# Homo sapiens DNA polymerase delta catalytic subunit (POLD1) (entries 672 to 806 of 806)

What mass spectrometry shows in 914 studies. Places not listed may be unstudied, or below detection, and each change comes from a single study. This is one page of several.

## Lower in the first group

day 60 vs day 5 of maturation, cTnC D65A mutant — human iPSC-derived cardiomyocytes — 6.8× (n=3)
iPSC-derived endothelial cells (day 21) vs undifferentiated iPSCs — human iPSC-derived endothelial cells vs human induced pluripotent stem cells — 7.7× (n=3)
day 17 of differentiation vs day 0 — human induced pluripotent stem cells differentiated into keratinocytes in culture — 2.7× (n=5)
day 7 of neuronal differentiation vs undifferentiated iPSCs — human KOLF2.1J iPSCs differentiated into neurons in culture — 4.5× (n=5)
day 10 of neuronal differentiation vs undifferentiated iPSCs — human KOLF2.1J iPSCs differentiated into neurons in culture — 7.1× (n=5)
day 14 of neuronal differentiation vs undifferentiated iPSCs — human KOLF2.1J iPSCs differentiated into neurons in culture — 7.3× (n=5)
day 21 of neuronal differentiation vs undifferentiated iPSCs — human KOLF2.1J iPSCs differentiated into neurons in culture — 6.7× (n=5)
day 28 of neuronal differentiation vs undifferentiated iPSCs — human KOLF2.1J iPSCs differentiated into neurons in culture — 11× (n=5)
day 3 vs day 0 of doxycycline-induced NGN3 differentiation — human NGN3-inducible iPSC-derived neurons (NGN3m line) differentiated in culture — 1.5× (n=3)
day 5 vs day 0 of doxycycline-induced NGN3 differentiation — human NGN3-inducible iPSC-derived neurons (NGN3m line) differentiated in culture — 4× (n=3)
day 5 vs day 3 of doxycycline-induced NGN3 differentiation — human NGN3-inducible iPSC-derived neurons (NGN3m line) differentiated in culture — 2.7× (n=3)
day 4 of differentiation vs day 0 iPSCs — human Ff-I01 iPSCs differentiated into hepatocyte-like cells in 2D culture — 1.9× (n=2)
day 7 of differentiation vs day 0 iPSCs — human Ff-I01 iPSCs differentiated into hepatocyte-like cells in 2D culture — 2.5× (n=3)
day 9 of differentiation vs day 0 iPSCs — human Ff-I01 iPSCs differentiated into hepatocyte-like cells in 2D culture — 2.5× (n=3)
day 11 of differentiation vs day 0 iPSCs — human Ff-I01 iPSCs differentiated into hepatocyte-like cells in 2D culture — 3.3× (n=3); this study has 3 more such comparisons
basal-out suspension culture vs Matrigel culture, both in differentiation medium for 6 days — human jejunal enteroids derived from adult stem cells — 1.5× (n=4)
apical-out suspension culture vs Matrigel culture, both in differentiation medium for 6 days — human jejunal enteroids derived from adult stem cells — 4.9× (n=4)
C646 (20 µM) vs DMSO — human Jurkat T cells — 2.7× (n=3)
PMA vs untreated, in SNORD127-inactivated cells — human K562 cells with SNORD127 gene inactivated — 1.6× (n=3)
PMA vs untreated, in SNORD98-inactivated cells — human K562 cells with SNORD98 gene inactivated — 1.7× (n=4)
PMA vs untreated, in SNORD91A-inactivated cells — human K562 cells with SNORD91A gene inactivated — 1.7× (n=4)
heat shock (1 h recovery) vs mock shock — NP-40-soluble proteins of human K562 cells — 1.3× (n=3)
heat shock (2 h recovery) vs mock shock — NP-40-soluble proteins of human K562 cells — 1.3× (n=3)
differentiation day 1 (24 h) vs proliferating myoblasts (day -1) — immortalized human KM155C25 skeletal muscle satellite cells — 1.3× (n=3)
differentiation day 2 (48 h) vs proliferating myoblasts (day -1) — immortalized human KM155C25 skeletal muscle satellite cells — 1.7× (n=3)
differentiation day 3 (72 h) vs proliferating myoblasts (day -1) — immortalized human KM155C25 skeletal muscle satellite cells — 1.9× (n=3)
differentiation day 4 (96 h) vs proliferating myoblasts (day -1) — immortalized human KM155C25 skeletal muscle satellite cells — 1.8× (n=3)
10 nM R1881 vs ethanol vehicle — human LNCaP cells grown in charcoal-stripped serum medium — 3.3× (n=3)
compound T (48 h) vs DMSO — human LNCaP cells — 1.7× (n=3)
day 15 of differentiation vs day 0, wild type — human LUHMES cells differentiated towards neurons in culture — 4× (n=3)
FGF2 (24 h) vs control — human MCF-7 breast cancer cells — 1.7× (n=3)
palbociclib (7 days) vs DMSO, in serum-containing medium — human MDA-MB-231 breast cancer cells — 2.5× (n=2)
palbociclib (7 days) vs DMSO, serum-free medium for the last 24 h — human MDA-MB-231 breast cancer cells — 2.2× (n=3)
TR-57 (150 nM, 48 h) vs DMSO vehicle — human MDA-MB-231 triple-negative breast cancer cells — 2.2× (n=11)
MDA-MB-231 triple-negative breast cancer cells vs non-tumorigenic MCF-10A cells — human MDA-MB-231 breast cancer cells vs human MCF-10A breast epithelial cells — 2.3× (n=9)
CPYPP (10 µM, 24 h) vs untreated — human MDA-MB-435 cells — 2.1× (n=2)
doxycycline-induced CTTN knockdown vs uninduced — Mel-167 circulating melanoma tumor cell line with doxycycline-inducible CTTN shRNA — 1.7× (n=3)
doxycycline-induced EWSR1-FLI1 knockdown vs untreated — human MHH-ES-1 Ewing sarcoma cells with doxycycline-inducible EWSR1-FLI1 shRNA — 2.3× (n=3)
PMA (96 h) vs untreated — human MO3.13 oligodendroglial cell line — 1.7× (n=3)
PMA vs untreated — human MO3.13 oligodendroglial cell line — 1.8× (n=3)
M1 polarization (LPS + IFN-gamma) vs M2 polarization (IL-4 + IL-13) — in vitro polarized macrophages derived from blood monocytes of healthy donors — 3× (n=3)
day 10 vs day 1 of differentiation, without IGF1 — primary human myotubes differentiated in culture from skeletal muscle myoblasts in serum-free medium — quantified only in -IGF1 day 1 (n=4)
day 10 vs day 1 of differentiation, with IGF1 — primary human myotubes differentiated in culture from skeletal muscle myoblasts in serum-free medium — quantified only in +IGF1 day 1 (n=4)
neural progenitor cells vs pluripotent stem cells — neural progenitor cells differentiated from human induced pluripotent stem cells vs human induced pluripotent stem cells — 3.6× (n=6)
doxycycline-induced CDS2 knockout vs DMSO vehicle — human OMM2.5 uveal melanoma cells expressing Cas9 with a doxycycline-inducible CDS2 sgRNA — 1.8× (n=3)
RMC-7977 (168 h) vs DMSO — human PANC-1 pancreatic cancer cells — 2× (n=3)
sotorasib (5 days) vs DMSO — human pancreatic ductal adenocarcinoma cells — 1.6× (n=3)
day 59 duct-like organoids vs day 13 pancreatic progenitors — pancreatic cells differentiated in vitro from human embryonic stem cell line HUES8 — 1.6× (n=3)
compound T (48 h) vs DMSO — human PC3 cells — 2× (n=3)
β-boswellic acid (50 µM, 48 h) vs untreated — human PC-3 prostate cancer cells — 1.8× (n=3)
doxycycline-induced EWSR1-FLI1 knockdown vs untreated — human RD-ES Ewing sarcoma cells with doxycycline-inducible EWSR1-FLI1 shRNA — 2.3× (n=3)
day 3 vs day 0 of neuronal induction, 2D culture — human ReNcell neural stem cells differentiated into neurons — 2.6× (n=2)
day 8 vs day 0 of neuronal induction, 2D culture — human ReNcell neural stem cells differentiated into neurons — 3.4× (n=2)
day 18 vs day 0 of neuronal induction, 2D culture — human ReNcell neural stem cells differentiated into neurons — 3× (n=2)
day 3 vs day 0 of neuronal induction, 3D culture — human ReNcell neural stem cells differentiated into neurons — 1.6× (n=2); this study has 2 more such comparisons
palbociclib 6 days vs 2 days — human RPE1 cells arrested in G1 with palbociclib — 1.9× (n=3)
10 µM TBBPA vs DMSO (8 days) — in vitro differentiated human SGBS adipocytes — 2× (n=4)
retinoic acid (7 days) vs vehicle — human SH-SY5Y neuroblastoma cells — 1.9× (n=3)
differentiated vs undifferentiated, wild type — human SH-SY5Y neuroblastoma cells — 1.9× (n=3)
FT671 vs DMSO, undifferentiated — human SH-SY5Y neuroblastoma cells — 2.4× (n=3)
retinoic acid then retinoic acid plus TPA in 10% FBS for 6 days vs undifferentiated — human SH-SY5Y neuroblastoma cells — 1.9× (n=3)
differentiation for 10 days vs undifferentiated, wild type — human SH-SY5Y neuroblastoma cells — 4.3× (n=3)
FB23-2 (8 µM, 24 h) vs DMSO — patient-derived SU-DIPGXIII diffuse midline glioma cells — quantified only in DMSO control (n=3)
MZ1-resistant vs parental — human SUM159 breast cancer cells — 1.6× (n=4)
oxaliplatin vs untreated, both with scramble siRNA — human SW620 colorectal cancer cells — 6.8× (n=3)
day 90 vs day 60 — intact dorsal forebrain-enriched telencephalic organoids grown from human H9 embryonic stem cells — 1.3× (n=3)
PMA-differentiated M0 macrophages vs undifferentiated THP-1 monocytes — PMA-differentiated human THP-1 macrophages vs human THP-1 cells — 2.6× (n=3)
Nutlin-3a (24 h) vs DMSO, in parental cells — human U2OS osteosarcoma cells — 1.7× (n=10)
Nutlin-3a (24 h) vs DMSO, in RFX7 knock-out cells — human U2OS osteosarcoma cells — 1.6× (n=10)
TBXT-inhibiting DARPin D4 vs control DARPin E3_5, both with non-targeting sgRNA — human UM-Chor1 chordoma cells expressing Cas9 — 2× (n=3)
TBXT-inhibiting DARPin D4 vs control DARPin E3_5, both with IGFBP3 knockout — human UM-Chor1 chordoma cells expressing Cas9 — 2.2× (n=3)
100 mM ethanol for 48 h vs untreated — human VL-17A cells (HepG2 derivative overexpressing alcohol dehydrogenase and CYP2E1) — 1.5× (n=5)
TA shRNA knockdown vs no knockdown, both with doxycycline for 9 days — human WaGa Merkel cell carcinoma cells — 2.5× (n=3)
TA shRNA knockdown vs wild type (10 days) — human WaGa Merkel cell carcinoma cells — 2.4× (n=3)
aging vs control — human WI-38 fibroblast cells — 3.9×

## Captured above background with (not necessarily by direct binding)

FLAG-RSK3 pull-down vs empty FLAG vector pull-down — anti-FLAG pull-downs from human 293GP cells — quantified only in FLAG-RSK3 (n=3)
GST-Spike tail (1237-1273) pull-down vs GST alone — glutathione-Sepharose pull-downs from human 293T cell lysate — 9.5× (n=3)
ARNTL pull-down vs IgG, enzalutamide-resistant 42D cells — RIME pull-downs from human 42D enzalutamide-resistant prostate cancer cells — 6.4× (n=4)
KRAS G12V PhastID pull-down vs no-bait control — PhastID proximity-labeling streptavidin pull-downs from human A549 cells — 7.7× (n=3)
BirA*-TLK2 pull-down vs BirA* alone — streptavidin pull-downs of biotinylated proteins from human AD-293 cells transiently expressing BirA* fusions, grown with biotin — 4.2× (n=9)
3xFLAG-AMBRA1 pull-down vs 3xFLAG alone, both with pevonedistat — anti-FLAG pull-downs from human BT-16 atypical teratoid rhabdoid tumor cells — 3.1× (n=5)
3xFLAG-AMBRA1 pull-down vs 3xFLAG alone, both with pevonedistat — anti-FLAG pull-downs from human CHLA-266 atypical teratoid rhabdoid tumor cells — 3.3× (n=5)
ADAR1 p150 EAA mutant bait vs GFP control bait, no interferon — tagged-bait pull-downs from human Flp-In T-REx 293 cells — 2.8× (n=3)
BirA-ADAR1 p110 vs BirA-GFP, both poly(I:C) treated — BioID proximity-labeling pull-downs from human Flp-In T-REx 293 cells — quantified only in p110 poly(I:C) (n=3)
anti-FLAG (FLAG-TCF7L1) pull-down vs IgG control — chromatin immunoprecipitates from doxycycline-induced human H9-TCF7L1 embryonic stem cells — 15× (n=3)
EdU-biotin nascent DNA pull-down vs no biotin-azide control — nascent DNA iPOND pull-downs from human HCT116 cells — quantified only in untreated (n=3)
GFP-METTL9 pull-down vs GFP alone — GFP-Trap pull-downs from human HEK-293 T-REx Flp-In cells — 7.8× (n=3)
wild-type iRhom2-3xHA pull-down vs GFP control — anti-HA immunoprecipitates from human HEK293 cells stably expressing GFP or HA-tagged mouse iRhom2 — quantified only in wild-type iRhom2 (n=3)
EPOP C-terminal mutant pull-down vs GFP alone — anti-FLAG pull-downs from human HEK293 cells stably expressing FLAG-HA-EPOP vs anti-FLAG pull-downs from human HEK293 cells stably expressing FLAG-HA-GFP — quantified only in EPOP Cterm mutant (n=4)
TwinStrep-AMPK alpha1 pull-down vs vector control pull-down — Strep affinity pull-downs from human HEK293T cells — 8.4× (n=3)
Strep-tagged ubiquitin pull-down vs empty beads — Strep-Tactin pull-downs from human HEK293T whole cell extract — 3.5× (n=3)
ZBTB11-GFP pull-down vs GFP alone — anti-GFP chromatin pull-downs from human HEK293T cells with doxycycline-induced GFP-tagged protein — quantified only in ZBTB11-GFP (n=2)
ZBTB7A-GFP pull-down vs GFP alone — anti-GFP chromatin pull-downs from human HEK293T cells with doxycycline-induced GFP-tagged protein — quantified only in ZBTB7A-GFP (n=2)
ATG7(2) pull-down vs empty vector pull-down — anti-FLAG pull-downs from human Huh7 cells — quantified only in ATG7(2) bait (n=3)
MYB ChIP vs IgG ChIP, both DMSO-treated — ChIP pull-downs of crosslinked chromatin from human Jurkat cells — 2.4× (n=4)
MYB ChIP vs IgG ChIP, both dTAG-treated — ChIP pull-downs of crosslinked chromatin from human Jurkat cells — 2.1× (n=4)
ARNTL pull-down vs IgG, cells in FBS — RIME pull-downs from human LNCaP prostate cancer cells — 8.6× (n=4)
ARNTL pull-down vs IgG, cells treated with enzalutamide for 48 h — RIME pull-downs from human LNCaP prostate cancer cells — 7.4× (n=4)
Flag-UBL3 pull-down vs Flag-UBL3 C113/114A mutant pull-down — anti-FLAG pull-downs from human MDA-MB-231 cells — 5.6× (n=3)
TurboID-TRIM52 pull-down vs TurboID-EGFP pull-down, both with epoxomicin — streptavidin pull-downs of biotinylated proteins from human RKO cells expressing TurboID-TRIM52 vs streptavidin pull-downs of biotinylated proteins from human RKO cells expressing TurboID-EGFP — 2.8× (n=3)
HA-FLAG-CCNF pull-down vs HA-FLAG-TBC1D7 pull-down — anti-HA pull-downs from human SH-SY5Y cells stably expressing HA-FLAG-tagged proteins — 3× (n=3)
probe PP-2 vs parent compound without probe — biotin-neutravidin enrichments of photo-crosslinked, clicked proteins from human SJSA-1 osteosarcoma cells — quantified only in probe (n=4)
poly(I:C) vs poly(C) — nucleic acid affinity pull-downs from lysates of human THP-1 cells — quantified only in poly(I:C) (n=4)
RNF4-TULIP2 pull-down vs RNF4-TULIP2-ΔGG pull-down — Ni-NTA pull-downs of RNF4-TULIP2 constructs from human U2OS cells — quantified only in RNF4-TULIP2 (n=2)
TurboID-Δ40p53α pull-down vs TurboID alone — streptavidin pull-downs from human U2OS Flp-In T-REx cells expressing TurboID fusions, induced with tetracycline for 24 h — 4.5× (n=3)
SUMO2/3 pull-down vs IgG control pull-down, vehicle-treated — RIME chromatin pull-downs from human VCaP cells — 12× (n=3)
AR pull-down vs normal rabbit serum control pull-down, both with DHT for 2 h — RIME chromatin pull-downs from human VCaP cells — quantified only in AR DMSO DHT (n=3)

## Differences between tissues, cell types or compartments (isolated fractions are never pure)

embryonal carcinoma cells vs foreskin fibroblasts — Homo sapiens — quantified only in EC cells (n=3)
blood outgrowth endothelial cells vs umbilical vein endothelial cells, both untreated — Homo sapiens — 2.1× lower (n=3)
cortical plate vs ventricular zone — microdissected layers of human developing neocortex — 7.4× lower (n=4, technical repeats)
supermeres vs extracellular vesicle pellet, 2D culture — conditioned medium of human DiFi colorectal cancer cells — quantified only in EV pellet 2D (n=3)
embryonic stem cells vs foreskin fibroblasts — Homo sapiens — quantified only in hESCs (n=3)
fibroblasts vs iPSCs — Homo sapiens — 2× lower (n=3)
foreskin fibroblasts vs H9 embryonic stem cells — Homo sapiens — 1.8× lower (n=3)
foreskin fibroblasts vs HS980 embryonic stem cells — Homo sapiens — 1.8× lower (n=3)
nuclear fraction vs cytoplasmic fraction — Homo sapiens HEK293F cells — 2× higher (n=4)
microsomes vs cell lysate — human HEK293T cells expressing cleavable epitope-tagged SEC61b — 1.3× lower (n=3)
HUVECs vs iPSCs — Homo sapiens — 4.3× lower (n=3)
KURAMOCHI vs CAOV3 cells — Homo sapiens — 1.8× lower (n=6)
CD44-negative GLAST-negative oligodendrocyte-like cells vs CD44-positive GLAST-positive astrocyte-like cells — sorted cells of the IDH1-mutant astrocytoma-derived line LGG275 after growth factor withdrawal — 1.6× lower (n=3)
low-density vs normal-density neutrophils, both from G-CSF-treated donors — Homo sapiens — 3.4× higher (n=6)
MoVes vs small EVs — extracellular vesicles from human MDA-MB-231 breast cancer cells — 2.7× lower (n=3)
nucleus vs whole cell input — human neural stem cells — 1.5× lower (n=4)
nucleus vs cytosol — human neural stem cells — 1.9× lower (n=4)
hSYN1::dTomato+ neurons vs SOX2::EGFP+ progenitors at day 40 — Homo sapiens — 3× lower (n=3)
hSYN1::dTomato+ neurons vs SOX2::EGFP+ progenitors at day 60 — Homo sapiens — 2.7× lower (n=3)
hSYN1::dTomato+ neurons vs SOX2::EGFP+ progenitors at day 90 — Homo sapiens — 2.3× lower (n=3)
hSYN1::dTomato+ neurons vs SOX2::EGFP+ progenitors at day 120 — Homo sapiens — 2.3× lower (n=3)
ductal organoids vs exocrine tissue — Homo sapiens — 2.7× higher (n=2)
PC3 vs 22RV1 cells, both vehicle controls in full medium — Homo sapiens — 2.3× higher (n=2)
RKO cells vs iPSCs — Homo sapiens — 1.7× lower (n=3)

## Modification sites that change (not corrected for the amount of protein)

S788 phosphorylation (P28340): tamoxifen-resistant (TAMR) vs parental, both serum-starved and unstimulated — human MCF7 breast cancer cells — 14× higher (n=3)
S892 phosphorylation (P28340): USP7 inhibitor (4 h) vs untreated — human retinal pigment epithelial cells — 1.6× higher (n=2)
S892 phosphorylation (P28340): okadaic acid vs untreated — human retinal pigment epithelial cells — 1.4× higher (n=3)
Y581 phosphorylation (P28340): 30 min anti-IgM stimulation vs unstimulated, both with DMSO solvent — human BL-2 Burkitt lymphoma cells — 1.7× higher (n=2)